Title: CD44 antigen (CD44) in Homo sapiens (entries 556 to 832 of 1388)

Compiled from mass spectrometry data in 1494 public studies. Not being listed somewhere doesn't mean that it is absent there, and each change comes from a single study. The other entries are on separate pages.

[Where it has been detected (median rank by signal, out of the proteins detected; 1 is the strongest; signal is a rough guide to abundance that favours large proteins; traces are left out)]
GSC456 glioblastoma stem cells — rank 1500 of 7000 (1 study)
gastric tumor stroma — rank 700 of 1500 (1 study)
T2 cells — rank 1200 of 4700 (1 study)
TIG-3 cells — rank 1500 of 6700 (1 study)
alveoli — rank 680 of 1400 (1 study)
SCaBER cells — rank 1300 of 5400 (1 study)
RT-112 cells — rank 920 of 2600 (2 studies, 370 to 1500)
LM3 cells — rank 1300 of 5300 (1 study)
HepaRG cells — rank 880 of 2300 (2 studies, 780 to 980)
RKO cells — rank 1400 of 5600 (8 studies, middle half 1100 to 1800)
KBM-7 cells — rank 1600 of 7500 (1 study)
aortic endothelial cells — rank 1500 of 6100 (2 studies, 510 to 2400)
lymph node — rank 840 of 2000 (1 study)
adrenal gland — rank 1500 of 6300 (3 studies, 1000 to 1700)
urothelial tumor cells — rank 1100 of 3700 (1 study)
K029A cells — rank 1500 of 6600 (1 study)
Huh7 cells (Homo sapiens with Severe acute respiratory syndrome coronavirus 2) — rank 1200 of 4200 (1 study)
EGI-1 cells — rank 1500 of 5800 (1 study)
UT-7 cells — rank 1500 of 5900 (1 study)
occipital cortex — rank 1200 of 3800 (1 study)
Ewing sarcoma cells — rank 1700 of 7300 (1 study)
22Rv1 cells — rank 1400 of 5000 (6 studies, 320 to 4300)
SeAx cells — rank 1200 of 3500 (1 study)
exocrine pancreas parenchyma — rank 1500 of 5900 (1 study)
perirhinal cortex — rank 1400 of 4900 (1 study)
colorectal cancer organoids — rank 1600 of 6200 (3 studies, 1400 to 2800)
2102Ep cells — rank 1100 of 3200 (1 study)
parietal cortex — rank 1200 of 3700 (1 study)
Caco-2 cells — rank 1700 of 6800 (3 studies, 340 to 2100)
uterine fluid — rank 990 of 2400 (1 study)
internal thoracic artery endothelial cells — rank 1100 of 3000 (1 study)
ML-2 cells — rank 1500 of 5800 (1 study)
sweat — rank 630 of 940 (1 study)
interventricular septum — rank 1500 of 5400 (1 study)
lymphoblastoid cells — rank 1200 of 3600 (2 studies, 950 to 1500)
LGG275 astrocytoma cells — rank 1500 of 5300 (1 study)
H4 neuroglioma cells — rank 1200 of 3500 (1 study)
CD34+ bone marrow cells — rank 1300 of 4100 (1 study)
peripheral blood mononuclear cells — rank 1600 of 6100 (4 studies, 510 to 2900)
HSB-2 cells — rank 1200 of 3300 (1 study)
CHME3 cells — rank 1300 of 3800 (1 study)
pancreatic tumor stroma — rank 920 of 1900 (1 study)
placental villi (Homo sapiens with Zika virus) — rank 1200 of 3200 (1 study)
RS4;11 cells — rank 1600 of 5800 (1 study)
retinal pigment epithelium — rank 1800 of 7100 (1 study)
honeycomb cyst airway — rank 1300 of 3500 (1 study)
pancreatic stroma — rank 1600 of 5300 (1 study)
ovarian tumor — rank 1800 of 7300 (3 studies, 1000 to 1900)
exocrine pancreas — rank 1600 of 5800 (2 studies, 1100 to 2200)
colon goblet cells — rank 1800 of 6800 (1 study)
granulosa cells — rank 1400 of 4000 (4 studies, 1000 to 1800)
skin tumor — rank 1700 of 6500 (1 study)
imBMEP-A cells — rank 1300 of 3500 (1 study)
cerebral organoids — rank 1700 of 6100 (3 studies, 770 to 2800)
diffuse intrinsic pontine glioma cells — rank 770 of 1200 (1 study)
urothelial tumoroids — rank 1400 of 3800 (1 study)
gingival crevicular fluid (Homo sapiens with microbial community) — rank 1100 of 2500 (1 study)
mobilized peripheral blood CD34+ cells — rank 2000 of 8300 (1 study)
HMy2.C1R cells — rank 2000 of 7700 (1 study)
thymus — rank 1300 of 3100 (1 study)
adipocytes — rank 1400 of 3700 (2 studies, 1000 to 1700)
THP-1 macrophages (Homo sapiens with Vaccinia virus) — rank 1900 of 7200 (1 study)
PL-21 cells — rank 1700 of 5700 (1 study)
thyroid — rank 1000 of 2100 (2 studies, 820 to 1200)
Capan-2 cells — rank 1600 of 4900 (1 study)
retina — rank 1500 of 4100 (2 studies, 360 to 2600)
sputum — rank 1100 of 2200 (2 studies, 780 to 1400)
THP-1 cells — rank 1600 of 5100 (15 studies, middle half 820 to 2500)
colon mucosa — rank 1400 of 3700 (4 studies, 1000 to 1500)
bile — rank 1000 of 2000 (2 studies, 1000 to 1100)
low-density neutrophils — rank 1300 of 3200 (1 study)
C1R cells — rank 1100 of 2200 (1 study)
cultured breast cell line — rank 1900 of 6900 (1 study)
cervical squamous cell carcinoma cells — rank 1800 of 6300 (1 study)
medulloblastoma — rank 2000 of 7700 (2 studies, 970 to 3100)
MDA-MB-231-LM2 cells — rank 1700 of 5600 (1 study)
KMS-34 cells — rank 1600 of 4700 (1 study)
prostate tumor orthograft (Homo sapiens with Mus musculus) — rank 1300 of 3000 (1 study)
iPSC-derived microglia — rank 1600 of 4800 (4 studies, 260 to 3600)
pancreatic tumor epithelium — rank 1300 of 3200 (1 study)
duodenum — rank 810 of 1200 (1 study)
SEM cells — rank 2100 of 8100 (1 study)
kidney tubules — rank 1700 of 5000 (1 study)
Ishikawa cells — rank 1700 of 5400 (2 studies, 480 to 3000)
bone marrow plasma cells — rank 1700 of 4900 (2 studies, 920 to 2400)
SK-N-BE(2) cells — rank 1900 of 6600 (2 studies, 1500 to 2300)
outer annulus fibrosus — rank 930 of 1500 (1 study)
embryoid bodies — rank 2300 of 9000 (1 study)
cortical organoids — rank 1700 of 4900 (2 studies, 1300 to 2100)
lung airway cells — rank 930 of 1500 (1 study)
induced hepatocytes — rank 1800 of 5900 (1 study)
Caco-2 cells (Homo sapiens with Severe acute respiratory syndrome coronavirus 2) — rank 1700 of 5200 (3 studies, 1600 to 2000)
SW48 cells — rank 1400 of 3400 (1 study)
3D intestinal model (Homo sapiens with Entamoeba histolytica) — rank 860 of 1200 (1 study)
RD cells (Homo sapiens with Enterovirus A71) — rank 1200 of 2600 (1 study)
left ventricle myocardium — rank 1300 of 2800 (1 study)
liver spheroids — rank 1900 of 5900 (1 study)
jejunal mucosa — rank 2000 of 6400 (1 study)
kidney — rank 1400 of 3000 (6 studies, 980 to 2500)
H292 cells — rank 1000 of 1700 (1 study)
pelvis — rank 1800 of 5400 (1 study)
left atrium — rank 1800 of 5300 (1 study)
organotypic epidermis — rank 2100 of 6700 (1 study)
H1792 cells — rank 1400 of 2900 (1 study)
HEL cells — rank 1900 of 5500 (1 study)
trigeminal ganglion — rank 1200 of 2300 (1 study)
adrenal medulla — rank 1300 of 2400 (1 study)
ovarian carcinoma — rank 1700 of 4400 (1 study)
pleura — rank 1900 of 5500 (1 study)
MCF-7 cells — rank 1800 of 4700 (23 studies, middle half 1500 to 2600)
vertebra — rank 1900 of 5700 (1 study)
HPAF-II cells — rank 1300 of 2700 (3 studies, 1000 to 1700)
CD8+ CAR-T cells — rank 2100 of 6400 (1 study)
pancreas — rank 1300 of 2600 (5 studies, 1100 to 1500)
MO3.13 cells — rank 1300 of 2400 (2 studies, 1100 to 1500)
DLD-1 cells — rank 1800 of 4600 (7 studies, 1200 to 2600)
ileum — rank 1600 of 3500 (1 study)
SW1710 cells — rank 1300 of 2500 (1 study)
SW1463 cells — rank 2500 of 8600 (1 study)
air-liquid interface bronchial epithelial cultures (Homo sapiens with Rhinovirus C) — rank 1200 of 1900 (1 study)
SK-N-BE(2) cells (Homo sapiens with Human alphaherpesvirus 3) — rank 2000 of 5600 (1 study)
kidney cortex — rank 1800 of 4600 (2 studies, 1800 to 1900)
THP-1 cells (Homo sapiens with Semliki Forest virus) — rank 1900 of 4900 (1 study)
choroid plexus organoids — rank 2200 of 6300 (1 study)
ABC-1 cells — rank 1600 of 3300 (1 study)
PEER cells — rank 1600 of 3400 (1 study)
acute myeloid leukemia cells — rank 1800 of 4300 (1 study)
right atrial appendage — rank 1700 of 3900 (1 study)
iPSC-derived retinal pigment epithelium — rank 2400 of 7600 (1 study)
intestinal epithelial cell monolayers — rank 2100 of 5500 (1 study)
HEK293 cells — rank 2300 of 7100 (28 studies, middle half 1400 to 4200)
dermal microvascular endothelial cells — rank 2300 of 6700 (2 studies, 270 to 4300)
heart — rank 1900 of 4300 (2 studies, 1200 to 2600)
meninges — rank 1500 of 2800 (2 studies, 1100 to 2000)
heart left ventricle — rank 2400 of 6800 (2 studies, 1700 to 3100)
IGROV1 cells — rank 2100 of 5200 (1 study)
JJN-3 cells — rank 2700 of 8400 (1 study)
skull — rank 1900 of 4200 (2 studies, 1600 to 2200)
endometrium — rank 1900 of 4000 (1 study)
BE(2)-C cells — rank 2600 of 7400 (1 study)
CaOV3 cells — rank 2100 of 5000 (1 study)
liver — rank 2100 of 4800 (17 studies, middle half 1300 to 2600)
OVCAR-3 cells — rank 2800 of 8700 (2 studies, 1400 to 4200)
BxPC-3 cells — rank 1700 of 3300 (3 studies, 290 to 1800)
soleus muscle — rank 2100 of 4700 (2 studies, 2000 to 2100)
neuroblastoma cells — rank 1900 of 3800 (1 study)
MCF7 and T47D cells — rank 2600 of 7400 (1 study)
VM-Cub-1 cells — rank 1500 of 2400 (1 study)
cerebellum — rank 1900 of 3700 (5 studies, 340 to 2300)
prostate cancer organoids — rank 2600 of 7100 (1 study)
right atrium — rank 2200 of 5200 (2 studies, 1800 to 2700)
left ventricle — rank 2200 of 5000 (5 studies, 1800 to 2600)
prostate — rank 1600 of 2500 (3 studies, 840 to 1600)
iPSC-derived neural cells — rank 2900 of 8300 (1 study)
JeKo-1 cells — rank 2300 of 5500 (1 study)
pelvis bone marrow — rank 2300 of 5500 (1 study)
T47D cells — rank 2300 of 5300 (2 studies, 2100 to 2500)
premotor cortex — rank 1900 of 3700 (1 study)
lentoid bodies — rank 3000 of 8700 (1 study)
entorhinal cortex — rank 2200 of 4800 (1 study)
cartilage chondrocytes — rank 1800 of 3100 (1 study)
Expi293F cells — rank 1900 of 3400 (1 study)
skeletal muscle — rank 2000 of 3700 (6 studies, 1100 to 2300)
kidney tubulointerstitium — rank 2800 of 6800 (1 study)
HFF cells infected with parasites (Toxoplasma gondii with Homo sapiens) — rank 2100 of 4000 (1 study)
iPSC-derived midbrain dopaminergic neurons — rank 2800 of 6800 (2 studies, 1900 to 3600)
iPSC-derived podocytes — rank 2000 of 3400 (1 study)
PC-3 and PC-3M cells — rank 1700 of 2600 (1 study)
pancreatic ductal adenocarcinoma xenograft (Homo sapiens with Mus musculus) — rank 1800 of 2800 (1 study)
middle temporal gyrus — rank 1900 of 3200 (1 study)
myocardium — rank 1800 of 2800 (1 study)
stem cell-derived cardiomyocyte aggregates — rank 2200 of 4000 (1 study)
vertebra bone marrow — rank 2700 of 5400 (1 study)
HPB-ALL cells — rank 2100 of 3200 (1 study)
sensorimotor cortex — rank 2100 of 3200 (1 study)
hematopoietic stem cells — rank 2200 of 3500 (1 study)
SW480 and SW620 cells — rank 2300 of 3700 (1 study)
HEK293T cells — rank 3200 of 7100 (5 studies, 700 to 4300)
RC-K8 cells — rank 3400 of 7800 (1 study)
T-ALL cells — rank 3300 of 7500 (1 study)
SH-SY5Y cells — rank 3600 of 8900 (4 studies, 360 to 5100)
teratoma — rank 2300 of 3400 (1 study)
SW620 cells — rank 3400 of 7300 (2 studies, 3300 to 3500)
giant cell tumor of bone cells — rank 3300 of 7000 (1 study)
iPSC-derived cardiomyocytes — rank 3200 of 6500 (3 studies, 2200 to 7400)
trophoblast stem cells — rank 2700 of 4400 (1 study)
testis — rank 3200 of 5700 (1 study)
KCNR cells — rank 3900 of 8700 (1 study)
induced pluripotent stem cells — rank 3700 of 7900 (4 studies, 2700 to 5300)
cardiac organoids — rank 3500 of 6600 (1 study)
Mast97 cells — rank 4200 of 8700 (1 study)
Ewing sarcoma xenograft tumors (Homo sapiens with Mus musculus) — rank 3400 of 5600 (1 study)
T-REx-293 cells — rank 4700 of 8900 (1 study)
sperm — rank 4300 of 6800 (2 studies, 3300 to 5300)
K562 cells — rank 4500 of 7700 (5 studies, 1900 to 5100)
hippocampal graft (Homo sapiens with Mus musculus) — rank 4600 of 7600 (1 study)
iPSC-derived cardiac cells — rank 4300 of 6800 (1 study)
trophectoderm-like cells — rank 4900 of 8600 (1 study)
D283 Med cells — rank 5300 of 9600 (1 study)
intestinal organoid monolayers (Homo sapiens with microbial community) — rank 4300 of 6300 (1 study)
prefrontal cortex — rank 5500 of 8500 (1 study)
Flp-In T-REx 293 cells — rank 5500 of 8300 (1 study)
HEK293 Flp-In cells — rank 5800 of 8400 (1 study)

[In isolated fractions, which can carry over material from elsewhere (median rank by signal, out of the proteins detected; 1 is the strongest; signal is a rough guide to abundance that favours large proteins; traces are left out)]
MM.1S cells, cell surface — rank 1 of 2900 (1 study)
N/TERT keratinocytes, cell surface — rank 1 of 2800 (1 study)
PANC-1 cells, cell surface — rank 1 of 1400 (1 study)
MIA PaCa-2 cells, cell surface — rank 1 of 1300 (1 study)
CD14+ monocytes, cell surface — rank 1 of 500 (1 study)
OVCAR-8 cells, cell surface — rank 2 of 1300 (1 study)
HF-TERT fibroblasts, cell surface (Homo sapiens with human cytomegalovirus) — rank 4 of 1700 (1 study)
KOPN-8 cells, cell surface — rank 6 of 2100 (1 study)
HFFF-TERT fibroblasts, cell surface — rank 6 of 1900 (2 studies, 4 to 8)
CD4+ T cells, cell surface — rank 3 of 420 (1 study)
kidney organoids, cell surface — rank 3 of 350 (1 study)
plasma cells, cell surface — rank 12 of 3500 (1 study)
B cells, cell surface — rank 4 of 380 (1 study)
EBV B lymphoblastoid cells, cell surface — rank 11 of 2700 (1 study)
glioblastoma cells, mitochondria-associated membranes — rank 19 of 7500 (1 study)
myeloma plasma cells, cell surface — rank 10 of 2000 (1 study)
monocytes, cell surface — rank 5 of 500 (1 study)
RS4;11 cells, cell surface — rank 12 of 2600 (1 study)
HaCaT cells, cell surface — rank 8 of 1100 (1 study)
PANC-1 cells, extracellular vesicles — rank 13 of 2500 (1 study)
iPSC-derived astrocytes, extracellular vesicles — rank 18 of 3600 (1 study)
BV-173 cells, cell surface — rank 15 of 2500 (1 study)
SEM cells, cell surface — rank 16 of 2400 (1 study)
B cells, cell surface (Homo sapiens with Human gammaherpesvirus 4) — rank 7 of 410 (1 study)
iPSC-derived astrocytes, extracellular vesicles (Homo sapiens with JC polyomavirus) — rank 21 of 3600 (1 study)
trophectoderm stem cells, extracellular vesicles — rank 17 of 2300 (1 study)
myoblasts, membranes — rank 20 of 3000 (1 study)
A549 cells, early endosomes (Homo sapiens with Influenza A virus) — rank 32 of 7400 (1 study)
pancreatic stellate cells, cell surface — rank 16 of 1800 (1 study)
fibroblasts, culture medium — rank 17 of 1300 (1 study)
trophectoderm stem cells, cell surface — rank 16 of 1000 (1 study)
placental mesenchymal stromal cells, extracellular vesicles — rank 15 of 880 (1 study)
MDA-MB-231 cells, cell surface — rank 10 of 310 (2 studies, 2 to 17)
CD138+ myeloma plasma cells, cell surface — rank 13 of 510 (1 study)
U-87 MG cells, extracellular vesicles — rank 9 of 210 (1 study)
A3.01 cells, extracellular vesicles — rank 19 of 770 (1 study)
MIA PaCa-2 cells, culture medium — rank 35 of 2500 (3 studies, 16 to 77)
B-ALL cell lines, cell surface — rank 19 of 750 (1 study)
ARH-77 cells, cell surface — rank 35 of 2500 (1 study)
foreskin fibroblasts, nucleus — rank 47 of 4500 (1 study)
fibroblasts, mitochondria-enriched membranes — rank 39 of 3100 (1 study)
metastatic melanoma tissue, extracellular vesicles — rank 56 of 6000 (1 study)
pancreatic cancer cell lines, cell surface — rank 43 of 3600 (1 study)
SHEP21N cells, membranes — rank 41 of 3200 (1 study)
A549 cells, late endosomes (Homo sapiens with Influenza A virus) — rank 65 of 7200 (1 study)
MRC-5 cells, membranes — rank 34 of 1800 (2 studies, 10 to 57)
BxPC-3 cells, extracellular vesicles (Homo sapiens with Rattus norvegicus) — rank 26 of 960 (1 study)
engineered vascular tissue, soluble extract — rank 77 of 8100 (1 study)
monocyte-derived macrophages, cell surface — rank 26 of 890 (1 study)
H1299 cells, extracellular vesicles — rank 23 of 640 (1 study)
C91/PL cells, virions (Homo sapiens with Human T-lymphotropic virus 1) — rank 42 of 2100 (1 study)
PANC-1 cells, culture medium — rank 37 of 1600 (3 studies, 14 to 58)
monocyte-derived macrophages, culture medium — rank 31 of 930 (1 study)
ARPE-19 cells, early endosomes — rank 53 of 2600 (1 study)
trophectoderm stem cells, nanovesicles — rank 51 of 2100 (1 study)
A549 cells, culture medium — rank 62 of 2900 (2 studies, 21 to 100)
spinal cord, synaptoneurosomes — rank 86 of 5500 (1 study)
mesenchymal stromal cells, extracellular vesicles — rank 57 of 2200 (1 study)
LN-18 cells, culture medium — rank 28 of 510 (1 study)
regulatory T cells, extracellular vesicles — rank 36 of 840 (1 study)
blood plasma, perchloric acid-soluble fraction — rank 32 of 660 (1 study)
OMM2.5 cells, extracellular vesicles — rank 50 of 1600 (1 study)
P493-6 cells, membranes — rank 67 of 2700 (1 study)
CD4+ T cells, extracellular vesicles — rank 41 of 1000 (1 study)
iPSC-derived astrocytes, culture medium — rank 73 of 3100 (1 study)
AMO-1 cells, cell surface — rank 69 of 2600 (3 studies, 35 to 84)
HL-60 cells, SMA-resistant membranes — rank 50 of 1400 (1 study)
CD8+ T cells, extracellular vesicles — rank 33 of 580 (1 study)
brain microvascular endothelial cells, extracellular vesicles — rank 56 of 1500 (1 study)
MDA-MB-231 cells, membranes — rank 94 of 4300 (1 study)
HaCaT cells, culture medium — rank 48 of 1100 (3 studies, 44 to 84)
brain microvascular endothelial cells, extracellular vesicles (Homo sapiens with Escherichia coli) — rank 50 of 1200 (1 study)
natural killer cells, extracellular vesicles — rank 41 of 700 (1 study)
LoVo cells, extracellular vesicles — rank 72 of 2000 (1 study)